Mus musculus Ces1c, Carboxylesterase 1C

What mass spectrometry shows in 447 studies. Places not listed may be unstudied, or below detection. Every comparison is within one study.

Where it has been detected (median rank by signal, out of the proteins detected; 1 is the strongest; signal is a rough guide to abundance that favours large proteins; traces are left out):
- ascites; no. 8 of 1500 (2 studies, 5 to 10)
- afferent mesenteric lymph; no. 10 of 330 (1 study)
- synovial fluid; no. 25 of 2000 (1 study)
- blood plasma; no. 13 of 430 (18 studies, middle half 11 to 18)
- efferent mesenteric lymph; no. 12 of 350 (1 study)
- blood serum; no. 13 of 350 (7 studies, 3 to 19)
- peritoneal fluid; no. 9 of 160 (1 study)
- brain interstitial fluid; no. 20 of 510 (1 study)
- bronchoalveolar lavage fluid; no. 19 of 320 (5 studies, 8 to 44)
- cerebrospinal fluid; no. 47 of 900 (8 studies, middle half 34 to 100)
- blood plasma (Mus musculus with Candida albicans); no. 38 of 450 (1 study)
- kidney tubules; no. 150 of 6600 (1 study)
- neuroblastoma tumor; no. 180 of 8200 (2 studies, 170 to 190)
- saliva; no. 110 of 2700 (1 study)
- gonadal adipose tissue; no. 170 of 6400 (1 study)
- subcutaneous white adipose tissue; no. 170 of 5900 (2 studies, 130 to 220)
- mammary xenograft tumor (Homo sapiens with Mus musculus); no. 200 of 8100 (1 study)
- urine; no. 60 of 500 (8 studies, middle half 41 to 82)
- urinary catheter (Mus musculus with Enterococcus faecalis); no. 33 of 140 (1 study)
- sciatic nerve; no. 230 of 5500 (6 studies, 140 to 620)
- gonadal white adipose tissue; no. 100 of 1000 (1 study)
- amniotic fluid; no. 81 of 530 (1 study)
- adipose tissue; no. 300 of 6500 (1 study)
- ovary; no. 310 of 6900 (2 studies, 220 to 400)
- kidney (Mus musculus with Mouse kidney parvovirus); no. 180 of 2100 (1 study)
- subcutaneous adipose tissue; no. 330 of 6200 (2 studies, 320 to 330)
- bone marrow; no. 400 of 7600 (2 studies, 300 to 500)
- epididymal white adipose tissue; no. 320 of 4600 (4 studies, 100 to 1100)
- visceral adipose tissue; no. 370 of 6300 (2 studies, 330 to 420)
- thoracic aorta; no. 320 of 4400 (2 studies, 210 to 420)
- skin; no. 250 of 2600 (4 studies, 85 to 2100)
- oral lavage; no. 70 of 200 (1 study)
- pancreatic ductal adenocarcinoma xenograft (Homo sapiens with Mus musculus); no. 270 of 2800 (1 study)
- cochlea; no. 190 of 1300 (1 study)
- submandibular gland; no. 360 of 3900 (1 study)
- right atrium; no. 420 of 5500 (2 studies, 280 to 570)
- diaphragm; no. 460 of 6100 (1 study)
- left atrium; no. 420 of 5300 (2 studies, 300 to 540)
- sublingual gland; no. 370 of 3900 (1 study)
- rectus femoris muscle; no. 340 of 2700 (1 study)
- seminal vesicle; no. 160 of 560 (1 study)
- heart infarct border zone; no. 370 of 2900 (1 study)
- lung; no. 520 of 5400 (20 studies, middle half 300 to 830)
- aorta; no. 320 of 1900 (5 studies, 150 to 850)
- heart; no. 450 of 3400 (34 studies, middle half 300 to 670)
- right ventricle; no. 540 of 4800 (4 studies, 270 to 3000)
- soleus muscle; no. 460 of 3500 (8 studies, middle half 380 to 640)
- brown adipose tissue; no. 480 of 3300 (9 studies, middle half 390 to 590)
- cornea; no. 250 of 880 (1 study)
- glomerulus; no. 650 of 5400 (2 studies, 410 to 890)
- jejunum; no. 650 of 5400 (3 studies, 540 to 1600)
- tendon; no. 540 of 3600 (1 study)
- cornea (Mus musculus with Homo sapiens); no. 260 of 830 (1 study)
- hepatocytes; no. 630 of 4900 (4 studies, 53 to 1400)
- left ventricle; no. 610 of 4600 (7 studies, 72 to 3000)
- orthotopic ovarian tumor; no. 280 of 930 (1 study)
- tibialis anterior muscle; no. 430 of 1900 (4 studies, 240 to 640)
- muscle; no. 460 of 2200 (2 studies, 330 to 590)
- testis; no. 750 of 5500 (8 studies, middle half 420 to 1100)
- intestinal juice; no. 190 of 360 (1 study)
- skeletal muscle; no. 570 of 3000 (16 studies, middle half 400 to 630)
- dorsal root ganglion; no. 940 of 7900 (3 studies, 840 to 2000)
- spleen; no. 970 of 8100 (7 studies, 340 to 5200)
- colonic mucus; no. 420 of 1500 (1 study)
- small mesenteric artery; no. 360 of 1100 (1 study)
- peripheral nerve; no. 600 of 2900 (1 study)
- gastrocnemius muscle; no. 530 of 2300 (6 studies, 160 to 1400)
- extensor digitorum longus muscle; no. 650 of 3400 (2 studies, 630 to 680)
- liver; no. 740 of 4300 (87 studies, middle half 560 to 910)
- triceps brachii muscle; no. 520 of 2000 (1 study)
- aortic arch; no. 500 of 1700 (1 study)
- cecum; no. 810 of 4200 (1 study)
- heart left ventricle; no. 670 of 2900 (7 studies, 460 to 1100)
- spinal cord; no. 740 of 3400 (4 studies, 440 to 2400)
- kidney; no. 930 of 5200 (24 studies, middle half 560 to 1600)
- small intestine; no. 1100 of 6000 (2 studies, 820 to 1300)
- kidney cortex; no. 580 of 1800 (1 study)
- pancreas; no. 1200 of 7000 (3 studies, 410 to 1400)
- olfactory bulb; no. 750 of 2800 (1 study)
- lung tumor; no. 1100 of 5500 (1 study)
- tear fluid; no. 470 of 1100 (1 study)
- large intestine; no. 1200 of 7300 (1 study)
- liver endothelial cells; no. 940 of 4100 (1 study)
- thymus; no. 1300 of 7900 (2 studies, 930 to 1700)
- circle of Willis; no. 960 of 4000 (1 study)
- flexor digitorum brevis muscle; no. 640 of 1700 (1 study)
- intestine; no. 1200 of 6000 (4 studies, 180 to 2300)
- abscess interface (Mus musculus with Staphylococcus aureus); no. 800 of 2200 (1 study)
- middle cerebral artery; no. 580 of 1100 (1 study)
- ileum (Mus musculus with Schistosoma mansoni); no. 590 of 1100 (1 study)
- cecal contents (microbial community with Mus musculus); no. 790 of 1800 (1 study)
- colon (Mus musculus with Citrobacter rodentium); no. 1300 of 4700 (1 study)
- quadriceps muscle; no. 1100 of 3100 (3 studies, 900 to 1100)
- colon; no. 1100 of 3300 (10 studies, middle half 940 to 1500)
- kidney abscess (Mus musculus with Staphylococcus aureus); no. 880 of 2100 (1 study)
- adult worm (Schistosoma mansoni with Mus musculus); no. 700 of 1300 (1 study)
- prostate; no. 1100 of 3100 (2 studies, 620 to 1600)
- blood basophils; no. 1200 of 3700 (1 study)
- stomach; no. 1900 of 7700 (3 studies, 1100 to 2600)
- alveolar macrophages; no. 1400 of 4000 (1 study)
- hypothalamus; no. 1500 of 5000 (6 studies, 1100 to 2400)
- neural retina; no. 1600 of 5300 (1 study)
- reprogrammed hepatocytes; no. 1400 of 3800 (1 study)
- ileum; no. 920 of 1600 (3 studies, 740 to 2100)
- cortical thymic epithelial cells; no. 1300 of 2900 (1 study)
- nucleus accumbens; no. 1800 of 5400 (1 study)
- proximal colon; no. 2000 of 5900 (1 study)
- skeletal muscle fibers; no. 1100 of 1700 (2 studies, 980 to 1300)
- cecal submucosal edema; no. 1300 of 2100 (1 study)
- distal colon; no. 2200 of 6000 (1 study)
- back skin dermis; no. 1200 of 1900 (1 study)
- splenic red pulp macrophages; no. 2300 of 6400 (1 study)
- bone marrow neutrophils; no. 1900 of 4100 (2 studies, 1600 to 2200)
- muscle-tendon junction; no. 1700 of 3400 (1 study)
- thalamus; no. 2800 of 8800 (1 study)
- prefrontal cortex; no. 2400 of 6200 (3 studies, 1500 to 3200)
- cortex; no. 2500 of 6700 (1 study)
- brain; no. 2300 of 5600 (26 studies, middle half 2000 to 2800)
- hippocampal graft (Homo sapiens with Mus musculus); no. 2700 of 7600 (1 study)
- hippocampus; no. 2200 of 5000 (17 studies, middle half 1700 to 3200)
- back skin; no. 1900 of 3600 (1 study)
- sperm; no. 2200 of 4600 (2 studies, 2100 to 2300)
- embryo; no. 2500 of 5700 (1 study)
- retina; no. 2200 of 4500 (7 studies, 810 to 4100)
- forepaw; no. 1900 of 3500 (1 study)
- cerebral cortex; no. 2800 of 6800 (7 studies, 1200 to 4500)
- peritoneal macrophages; no. 2900 of 6800 (1 study)
- cerebellum; no. 2500 of 4500 (6 studies, 610 to 3900)
- gonadal white adipocytes; no. 3300 of 7600 (1 study)
- posterior presomitic mesoderm; no. 3300 of 7400 (1 study)
- lung neutrophils; no. 2500 of 4200 (1 study)
- brainstem; no. 2800 of 5000 (2 studies, 1900 to 3700)
- kidney glomerulus; no. 3900 of 8800 (1 study)
- blood myeloid cells; no. 4000 of 6000 (1 study)
- anterior presomitic mesoderm; no. 4600 of 7500 (1 study)
- striatum; no. 4900 of 7800 (1 study)
- somites; no. 4800 of 7500 (1 study)
- glomeruli; no. 6700 of 9700 (1 study)

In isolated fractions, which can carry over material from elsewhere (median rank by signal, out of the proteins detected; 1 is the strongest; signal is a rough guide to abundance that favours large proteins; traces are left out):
- reprogrammed hepatocytes, culture medium; no. 7 of 1700 (1 study)
- blood serum, glycoprotein enrichment; no. 10 of 600 (1 study)
- primary hepatocytes, culture medium; no. 29 of 2900 (1 study)
- blood serum, depleted of abundant proteins; no. 14 of 660 (4 studies, 9 to 66)
- blood serum, HDL; no. 15 of 610 (1 study)
- blood plasma, depleted of abundant proteins; no. 13 of 130 (2 studies, 11 to 15)
- blood serum, extracellular vesicles (Mus musculus with Leishmania infantum); no. 24 of 280 (1 study)
- cytotoxic T cells, extracellular vesicles; no. 82 of 1500 (1 study)
- blood plasma, extracellular vesicles; no. 110 of 1200 (2 studies, 28 to 180)
- heart left ventricle, soluble fraction; no. 190 of 3800 (1 study)
- placenta, extracellular vesicles; no. 140 of 1200 (1 study)
- triceps brachii muscle, soluble fraction; no. 120 of 720 (1 study)
- blood serum, VLDL; no. 140 of 960 (1 study)
- lung, soluble fraction; no. 200 of 1900 (1 study)
- skeletal muscle, cytosol; no. 180 of 1500 (1 study)
- lung, insoluble fraction; no. 220 of 2000 (1 study)
- bronchoalveolar lavage fluid, extracellular vesicles; no. 94 of 330 (1 study)
- liver, cytoplasm; no. 500 of 6600 (1 study)
- liver, mitochondria; no. 350 of 2600 (2 studies, 98 to 590)
- primary hepatocytes, insoluble fraction; no. 480 of 2200 (1 study)
- skeletal muscle, soluble fraction; no. 620 of 3100 (1 study)
- heart, membranes; no. 810 of 4900 (1 study)
- heart, mitochondria; no. 710 of 3000 (1 study)
- tail tendon, soluble fraction; no. 700 of 2600 (1 study)
- gonadal white adipocytes, culture medium; no. 1300 of 6900 (1 study)
- gastrocnemius muscle, soluble fraction; no. 1100 of 4300 (1 study)
- cerebral cortex, cytosol; no. 2000 of 8200 (1 study)

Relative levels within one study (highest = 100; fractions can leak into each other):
- right atrium 100, left atrium 80, right ventricle 40, left ventricle 29
- lung 100, spleen 66, heart 61, kidney 59, down to telencephalon 37
- liver 100, kidney 69, brain 29
- tendon 100, skeletal muscle 23, muscle-tendon junction 16
- liver 100, kidney 89, brain 23
- subcutaneous white adipose tissue 100, gonadal adipose tissue 75, heart 51, kidney 42, down to brain 6
- sciatic nerve 100, paw skin 28, dorsal root ganglion 20, dorsal spinal cord 4

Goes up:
- adenine-induced chronic kidney disease vs control diet, both vehicle-treated, in tibial bone marrow of adult male C57BL/6JCrl mice: 1.8x (n=5)
- ZL0454 vs no inhibitor, both with poly I:C, in extracellular vesicles from bronchoalveolar lavage fluid of C57BL/6J mice: 6.6x (n=6)
- COX10 knockout vs wild type, in gastrocnemius muscle of adult male mice: 1.8x (n=3)
- Rbm20 P635L knock-in vs wild type, in NP-40 soluble fraction of left ventricles of 14-17 week old mice: 1.4x (n=6)
- unilateral ureteral obstruction vs sham operation, in kidney of adult mice: 2.1x (n=5)
- 30% caloric restriction vs ad libitum feeding, both with vehicle, in kidney of adult male C57Bl6 mice: 1.6x (n=5)
- NPLC0393 vs no NPLC0393, both with CCl4, in liver of male C57BL/6 mice: 1.3x (n=3)
- hepatocyte GR knockout vs GFP control, unfed at zeitgeber time 12, in liver of adult Nr3c1 fl/fl mice: 1.7x (n=6)
- 4 weeks vs 1 week of age, in liver of C57BL/6J mice: 1.7x (n=10)
- bleomycin-induced fibrosis at day 28 vs healthy day 0, in lung tissue of mice: 1.6x (n=4)
- bleomycin vs saline, in Vcan heterozygous mice, in lung tissue of mice: 4.6x (n=3)
- bleomycin (21 days) vs PBS, in wild type, in lung of adult C57BL/6J mice: 2.5x (n=3)
- cerulein-induced acute pancreatitis vs sham, in pancreas of mice: 2.7x (n=6)
- hormone pellet (8 weeks) vs untreated, in prostate tissue of mice: 3x (n=7)
- treated vs untreated, in proximal colon of mice: 1.8x (n=8)
- Pkp2 conditional knockout vs control, in right ventricle of mice: 1.4x (n=5)
- old (20 months) vs young (3 months), in right ventricle of male C57BL/6J mice: 1.6x (n=5)
- skin incision vs sham, in skin of mice: 2.6x (n=3)
- 4 weeks vs 1 week of age, in spleen of C57BL/6J mice: 4.3x (n=10)
- corneal abrasion (18 h) vs basal, in Pax6+/+ mice, in tears of adult female mice: quantified only in Female WT abraded (n=5)
- corneal abrasion (18 h) vs basal, in Pax6+/- mutant mice, in tears of adult female mice: 40x (n=5)
- corneal abrasion (18 h) vs basal, in Pax6+/+ mice, in tears of adult male mice: quantified only in Male WT abraded (n=5)
- corneal abrasion (18 h) vs basal, in Pax6+/- mutant mice, in tears of adult male mice: 26x (n=5)

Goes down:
- day 17 vs day 11, in amniotic fluid of mouse fetuses: 6.9x (n=3)
- Candida albicans infection vs naive, in wild-type mice, in blood plasma of C57BL/6J wild-type mice: 3x (n=6)
- Candida albicans infection vs naive, in TCRα-deficient mice, in blood plasma of TCRα-deficient mice: 1.6x (n=6)
- yeast infection (72 h) vs naive, in wild-type mice, in blood plasma of 8-week-old C57BL/6J wild-type mice: 3x (n=6)
- yeast infection (72 h) vs naive, in TCRα-knockout mice, in blood plasma of 8-week-old TCRα-knockout mice: 1.6x (n=6)
- 5 days after Trypanosoma brucei brucei infection vs before infection, in control Black mice, in blood plasma of C57BL/6 (Black) mice: 3.8x (n=4)
- 5 days after Trypanosoma brucei brucei infection vs before infection, in haptoglobin-knockout mice, in blood plasma of haptoglobin-knockout mice: 2.7x (n=4)
- 12 days after Trypanosoma brucei brucei infection vs before infection, in control Black mice, in blood plasma of C57BL/6 (Black) mice: 2.6x (n=3)
- 12 days after Trypanosoma brucei brucei infection vs before infection, in haptoglobin-knockout mice, in blood plasma of haptoglobin-knockout mice: 1.9x (n=3)
- malaria-associated ARDS at 7 days post-infection vs uninfected control, in serum of adult male DBA/2 mice: 3.5x (n=4)
- malaria-associated ARDS at 9 days post-infection vs uninfected control, in serum of adult male DBA/2 mice: 5.1x (n=4)
- malaria-associated ARDS at 9 days post-infection vs uninfected control, in DTT/ACN-treated serum of adult male DBA/2 mice: 5.4x (n=4)
- malaria-associated ARDS at 7 days post-infection vs uninfected control, in TCA/acetone-precipitated serum of adult male DBA/2 mice: 2.7x (n=4)
- malaria-associated ARDS at 9 days post-infection vs uninfected control, in TCA/acetone-precipitated serum of adult male DBA/2 mice: 4.1x (n=4)
- Candida albicans infection (5 days) vs PBS injection, in flow-sorted bone marrow neutrophils of adult mice: 4.3x (n=3)
- LPS (48 h) vs unchallenged, wild type mice, in bronchoalveolar lavage fluid of mice: 2.6x
- LPS (48 h) vs unchallenged, mannose receptor knockout mice, in bronchoalveolar lavage fluid of mice: 2.3x
- neonatal vs normal-hearing adult, in cochleae of male BALB/c mice vs cochleae of adult male BALB/c mice: 4.9x (n=3)
- 4 weeks high-fat diet then 4 weeks chow vs 8 weeks regular chow, in epididymal visceral white adipose tissue of mice: 1.7x (n=5)
- Bud23 knockout (Mck-Cre) vs Cre-negative littermate control, in hearts of 26-day-old Bud23 fl/fl mice: 1.6x (n=3)
- cardiac-specific Cox10 knockout vs wild type, in heart of young mice: 1.3x (n=5)
- wild-type Citrobacter rodentium infection vs uninfected, in intestinal epithelial cells isolated from the colon of mice: 1.4x (n=2)
- Apc/Smad4 intestinal cancer cachexia vs wild-type littermates, females, in liver of C57BL/6N-background mice: 1.9x (n=2)
- Apc/Smad4 intestinal cancer cachexia vs wild-type littermates, males, in liver of C57BL/6N-background mice: 1.3x (n=2)
- SEKI melanoma xenograft cachexia vs tumour-free controls, females, in liver of BALB/c nude mice: 1.8x (n=2)
- HPRT1 DsiRNA lipid nanoparticles vs no lipid nanoparticles, LDLR knockout, in liver of mice: 2.5x (n=3)
- hepatocyte Tsc1 knockout vs wild type, in livers of adult female mice after 24 h fasting: 1.3x (n=4)
- hepatocyte Tsc1 knockout with RagA GTP vs wild type, in livers of adult female mice after 24 h fasting: 1.9x (n=4)
- liver-specific Lonp1 knockout vs wild type, in liver of mice: 2.6x (n=3)
- C26 tumour-bearing cachexia vs PBS control, both vehicle-treated, in liver of adult male CD2F1 mice: 1.7x (n=4)
- Adh5 knockout vs wild type, both bleomycin-treated, in lung of adult C57BL/6J mice: 2.1x (n=3)
- voluntary wheel running vs sedentary, female mice at ZT16, in quadriceps muscle of young mice: 2.2x (n=3)

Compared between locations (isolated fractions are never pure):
- dorsal spinal cord vs dorsal root ganglia, in Mus musculus: 4.6x lower (n=6)
- heart vs skeletal muscle, in Mus musculus: 1.4x higher (n=4)
- kidney vs brain, in Mus musculus: 2.4x higher (n=2)
- kidney vs brain, in Mus musculus: 3.8x higher (n=2)
- kidney vs liver, ZT4, in Mus musculus nuclear extract: 3x higher (n=3)
- left atrium vs left ventricle, in heart tissue of mice: 2.7x higher (n=3)
- lobule layer 8 vs lobule layer 1, in hepatocytes sorted by CD73 and E-cadherin from mouse liver: 2.4x lower (n=5)
- liver vs brain, in Mus musculus: 3.5x higher (n=2)
- liver vs brain, in Mus musculus: 4.3x higher (n=2)
- lung vs liver, ZT7, in Mus musculus nuclear extract: 3.1x higher (n=3)
- right atrium vs right ventricle, in heart tissue of mice: 2.2x higher (n=3)
- tendon vs central muscle, in soleus muscle of mice, dissected into parts: 3.8x higher (n=4)
- tendon vs muscle-tendon junction, in soleus muscle of mice, dissected into parts: 7.4x higher (n=4)